# At3g19920 BTB/POZ domain protein, Arabidopsis thaliana

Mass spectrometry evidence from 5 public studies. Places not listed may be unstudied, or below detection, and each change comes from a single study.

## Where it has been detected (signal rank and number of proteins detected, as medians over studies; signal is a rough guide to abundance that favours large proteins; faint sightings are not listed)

seed  no. 520 of 4400 (2 studies, 360 to 680)
dry seed  no. 960 of 2800 (1 study)

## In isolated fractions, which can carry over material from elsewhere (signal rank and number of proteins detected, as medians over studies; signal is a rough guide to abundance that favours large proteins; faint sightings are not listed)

seed, monosomes  no. 260 of 6300 (1 study)
seed, polysomes  no. 260 of 5300 (1 study)

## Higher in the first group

imbibed (48 h) vs after-ripened seeds, monosomal fraction [seeds of Arabidopsis thaliana accession Cvi-0]: 2x (n=3)
Cvi-0 vs Col-0, imbibed seeds, monosomal fraction [seeds of Arabidopsis thaliana accession Cvi-0 vs seeds of Arabidopsis thaliana accession Col-0]: 6.2x (n=3)
Cvi-0 vs Col-0, imbibed seeds, polysomal fraction [seeds of Arabidopsis thaliana accession Cvi-0 vs seeds of Arabidopsis thaliana accession Col-0]: 3.2x (n=3)
bpg2-2 mutant vs wild type [3-day-old Arabidopsis thaliana seedlings]: 1.5x (n=3)
bpg2 mutant with heterozygous uS10c deletion vs wild type [3-day-old Arabidopsis thaliana seedlings]: 1.8x (n=3)

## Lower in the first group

imbibed (48 h) vs after-ripened seeds, monosomal fraction [seeds of Arabidopsis thaliana accession Col-0]: 3.4x (n=3)